== Homo sapiens MOB kinase activator 2 (MOB2) (entries 1 to 155 of 311) ==

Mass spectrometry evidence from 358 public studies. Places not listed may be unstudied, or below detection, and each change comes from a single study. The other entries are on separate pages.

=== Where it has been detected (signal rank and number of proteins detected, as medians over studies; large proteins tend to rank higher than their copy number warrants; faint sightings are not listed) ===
germinal vesicle oocytes: rank 1000 of 6000 (1 study)
2-cell embryo: rank 1300 of 6100 (1 study)
tumor pericytes: rank 1500 of 5600 (1 study)
blood: rank 1300 of 3400 (1 study)
platelets: rank 1500 of 3800 (2 studies, 970 to 1900)
stratum corneum: rank 1600 of 3500 (1 study)
occipital artery: rank 1800 of 4200 (1 study)
head and neck squamous cell carcinoma tumor: rank 2700 of 9200 (1 study)
oocytes: rank 1200 of 1900 (1 study)
blood platelets: rank 1500 of 2600 (2 studies, 1200 to 1800)
epidermis: rank 1500 of 2600 (1 study)
DAOY cells: rank 2500 of 7000 (1 study)
thoracic aorta: rank 2500 of 6800 (1 study)
vertebra: rank 2300 of 5700 (1 study)
pelvis: rank 2300 of 5400 (1 study)
Merkel cell carcinoma xenograft tumor (Homo sapiens with Mus musculus): rank 3300 of 11000 (1 study)
skin tumor: rank 2500 of 6500 (1 study)
blood outgrowth endothelial cells: rank 2900 of 8300 (1 study)
lung endothelial cells: rank 2900 of 8500 (1 study)
epidermis of skin equivalent: rank 1900 of 3700 (1 study)
tear fluid: rank 1800 of 3200 (2 studies, 1600 to 2000)
temporal artery: rank 2100 of 4200 (1 study)
limbal epithelial stem cells: rank 2100 of 4100 (1 study)
CD4+ CAR-T cells: rank 2300 of 5100 (1 study)
SK-MEL-147 cells: rank 2900 of 8000 (1 study)
cardiac fibroblasts: rank 2100 of 3900 (1 study)
heart: rank 2100 of 4200 (1 study)
leukemic stem/progenitor cells: rank 2900 of 7800 (1 study)
neutrophils: rank 2400 of 5000 (1 study)
SK-MEL-2 cells: rank 2700 of 6600 (1 study)
peripheral blood leukemia cells: rank 2500 of 5700 (2 studies, 2200 to 2900)
temporal cortex: rank 2300 of 4800 (2 studies, 2200 to 2400)
entorhinal cortex: rank 2300 of 4800 (1 study)
CD4+CCR6+ T cells: rank 2400 of 5000 (1 study)
pancreatic stroma: rank 2500 of 5300 (1 study)
bone marrow plasma cells: rank 2600 of 5900 (1 study)
KM12C cells: rank 2800 of 6800 (1 study)
microglia: rank 3000 of 7200 (1 study)
exocrine pancreas parenchyma: rank 2700 of 5900 (1 study)
T-ALL cells: rank 3000 of 7500 (1 study)
induced neurons: rank 3300 of 8700 (2 studies, 2900 to 3700)
kidney endothelial cells: rank 3200 of 8500 (1 study)
cardiac endothelial cells: rank 3200 of 8400 (1 study)
sperm: rank 2500 of 5000 (4 studies, 2200 to 3300)
iPSC-derived neurons: rank 3000 of 6900 (3 studies, 1800 to 3300)
Ishikawa cells: rank 2900 of 6800 (1 study)
myocardium: rank 2800 of 6000 (1 study)
synovial membrane: rank 3000 of 7000 (1 study)
prefrontal cortex: rank 3300 of 8500 (1 study)
lung tumor: rank 3000 of 6800 (2 studies, 2500 to 3400)
skin: rank 2600 of 5000 (4 studies, 1600 to 3400)
middle temporal gyrus: rank 2100 of 3200 (1 study)
SW620 cells: rank 3000 of 6800 (3 studies, 2900 to 4500)
placenta barrier model: rank 3100 of 7000 (1 study)
cerebral organoids: rank 3200 of 7700 (2 studies, 2800 to 3600)
sensorimotor cortex: rank 2100 of 3200 (1 study)
IMR-90 cells: rank 3200 of 7500 (1 study)
A549 cells (Homo sapiens with Influenza A virus): rank 3500 of 8800 (2 studies, 2900 to 4100)
iPSC-derived retinal pigment epithelium: rank 3300 of 7600 (1 study)
Kasumi-1 cells: rank 2400 of 4200 (1 study)
mobilized peripheral blood CD34+ cells: rank 3400 of 8300 (1 study)
liver endothelial cells: rank 3500 of 8400 (1 study)
peripheral blood mononuclear cells: rank 3000 of 6300 (3 studies, 2800 to 4100)
rectal cancer: rank 2400 of 4000 (1 study)
articular chondrocytes: rank 3200 of 7200 (1 study)
blood neutrophils: rank 2600 of 4500 (3 studies, 1700 to 2900)
brain endothelial cells: rank 3600 of 8500 (1 study)
medulloblastoma: rank 3500 of 8200 (1 study)
aortic endothelial cells: rank 3000 of 6100 (2 studies, 2500 to 3600)
skin organoid epidermis: rank 3200 of 7100 (1 study)
SW1463 cells: rank 3600 of 8600 (1 study)
chronic lymphocytic leukemia cells: rank 2500 of 4000 (2 studies, 2400 to 2600)
carotid atherosclerotic plaque: rank 2600 of 4400 (1 study)
HaCaT cells: rank 3400 of 7700 (2 studies, 3100 to 3700)
lentoid bodies: rank 3600 of 8700 (1 study)
lung: rank 3600 of 8800 (3 studies, 3400 to 3900)
breast tumor: rank 3200 of 6700 (1 study)
kidney: rank 2900 of 5400 (2 studies)
HT-29 cells: rank 3700 of 9100 (3 studies, 3500 to 3700)
melanoma: rank 3400 of 7400 (2 studies, 2300 to 4400)
medulloblastoma tumor: rank 3600 of 8300 (1 study)
T cells: rank 2800 of 5300 (2 studies, 2700 to 3000)
organotypic epidermis: rank 3200 of 6700 (1 study)
bone marrow mesenchymal stem cells: rank 2500 of 4000 (1 study)
telencephalic organoids: rank 3100 of 5900 (1 study)
colorectal adenoma: rank 3200 of 6300 (2 studies, 2500 to 3900)
AGS cells: rank 3000 of 5300 (3 studies, 2600 to 3000)
1321N1 cells: rank 4300 of 11000 (1 study)
soleus muscle: rank 3100 of 5800 (1 study)
right atrium: rank 3000 of 5200 (1 study)
skeletal muscle: rank 2800 of 4700 (3 studies, 1900 to 2900)
MRC-5 cells: rank 3200 of 5900 (1 study)
endothelial colony forming cells: rank 3800 of 8300 (1 study)
breast: rank 3400 of 6600 (2 studies, 3000 to 3800)
BLM cells: rank 3700 of 7700 (1 study)
testis: rank 3200 of 5700 (1 study)
PANC-1 cells: rank 3900 of 8400 (3 studies, 3800 to 5100)
dermal fibroblasts: rank 3200 of 5700 (3 studies, 2500 to 4200)
transplanted colon organoids: rank 3500 of 6700 (1 study)
granulosa cells: rank 3200 of 5700 (1 study)
MFM223 and MDA-MB-231 cells: rank 3500 of 6900 (1 study)
interventricular septum: rank 3100 of 5400 (1 study)
HUVEC: rank 3500 of 6500 (5 studies, 2900 to 4100)
mammary epithelial and breast cancer cell lines: rank 2800 of 4300 (1 study)
CD8+ CAR-T cells: rank 3400 of 6400 (1 study)
SaOS-2 cells: rank 3100 of 5400 (2 studies, 1800 to 4500)
AML cells: rank 3200 of 5700 (2 studies, 2000 to 4500)
jejunal enterocytes: rank 3400 of 6200 (1 study)
brain microvascular endothelial cells: rank 2800 of 4100 (3 studies, 2700 to 4900)
kidney tubular epithelial cells: rank 4100 of 9200 (1 study)
stem cell-derived cardiomyocyte aggregates: rank 2700 of 4000 (1 study)
SUM159PT cells: rank 3200 of 5500 (1 study)
A549 cells: rank 3700 of 7400 (13 studies, middle half 3400 to 4100)
memory T cells: rank 3200 of 5500 (1 study)
COR-L24 cells: rank 4000 of 8500 (1 study)
anterior lens capsule: rank 3200 of 5500 (1 study)
K562 cells: rank 3700 of 7300 (9 studies, middle half 3300 to 4500)
cerebral cortex: rank 3300 of 5600 (3 studies, 2800 to 3300)
colon goblet cells: rank 3600 of 6800 (1 study)
SH-SY5Y cells: rank 4000 of 8000 (10 studies, middle half 3600 to 4700)
lymphoma cell lines: rank 4200 of 9100 (1 study)
naive T cells: rank 3300 of 5400 (1 study)
kidney cortex: rank 3500 of 6200 (1 study)
intermediate monocytes: rank 2900 of 4100 (1 study)
monocyte-derived macrophages: rank 3400 of 5800 (2 studies, 3300 to 3500)
NCI-H1975 cells: rank 4000 of 7900 (1 study)
prostate cancer cells: rank 4400 of 9600 (1 study)
A549 cells (Homo sapiens with Simian adenovirus Y25 with Severe acute respiratory syndrome coronavirus 2): rank 3600 of 6400 (1 study)
U2OS cells: rank 3900 of 7600 (5 studies, 2700 to 5300)
jejunal mucosa: rank 3600 of 6400 (1 study)
skull: rank 3200 of 5100 (1 study)
pancreas: rank 3600 of 6200 (3 studies, 2200 to 4100)
liver metastasis: rank 3800 of 7000 (1 study)
MEG-01 cells: rank 3900 of 7300 (2 studies, 2800 to 4900)
pleura: rank 3400 of 5500 (1 study)
hippocampus: rank 3200 of 5000 (2 studies, 3100 to 3400)
SNU-C5 cells (Homo sapiens with Escherichia coli): rank 4400 of 9100 (1 study)
H460 cells: rank 3700 of 6500 (1 study)
urinary bladder: rank 3100 of 4600 (1 study)
neural progenitor cells: rank 3700 of 6500 (2 studies, 3500 to 3800)
A375 cells: rank 4100 of 8000 (4 studies, 3500 to 5100)
MRC-5 cells (Homo sapiens with Simian adenovirus Y25 with Severe acute respiratory syndrome coronavirus 2): rank 3500 of 5900 (1 study)
LGG275 astrocytoma cells: rank 3300 of 5300 (1 study)
RKO cells: rank 3700 of 6500 (2 studies, 3600 to 3800)
KM12SM cells: rank 3800 of 6700 (1 study)
cardiac organoids: rank 3700 of 6600 (1 study)
GAMG cells: rank 3700 of 6600 (1 study)
PSN1 cells: rank 4400 of 8900 (1 study)
coronary artery endothelial cells: rank 3200 of 4800 (1 study)
pelvis bone marrow: rank 3400 of 5500 (1 study)
A431 cells: rank 4100 of 7900 (3 studies, 2200 to 4500)
MCF7 and T47D cells: rank 4000 of 7400 (1 study)
PC-3 cells: rank 4000 of 7500 (5 studies, 3100 to 4900)
colorectal tumor: rank 4200 of 8000 (2 studies, 4100 to 4300)
cancer-associated fibroblasts: rank 3800 of 6700 (2 studies, 3300 to 4300)